Title: Glucosinolate hydrolysis products in kohlrabi (Brassica oleracea var. gongylodes) root

Roots of mature, soil-grown kohlrabi plants were washed out, freeze-dried and ground. The powder was incubated in water so that the root's own myrosinase could degrade its glucosinolates. The volatile products were then measured by GC-MS.

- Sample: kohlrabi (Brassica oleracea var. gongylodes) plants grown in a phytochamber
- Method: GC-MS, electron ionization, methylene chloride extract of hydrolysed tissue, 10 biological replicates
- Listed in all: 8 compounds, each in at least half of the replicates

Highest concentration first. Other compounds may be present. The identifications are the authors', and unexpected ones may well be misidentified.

- Erucin
- Phenethyl isothiocyanate
- Iberverin
- Sulforaphane
- 4-(Methylthio)butanenitrile
- 5-(Methylthio)pentanenitrile
- 3-Phenylpropionitrile
- Indole-3-acetonitrile [seen in 5 of 10]

Erucin, from glucoerucin, leads the list, followed by phenethyl isothiocyanate, which comes from the aromatic glucosinolate gluconasturtiin. Isothiocyanates clearly outweigh the nitriles.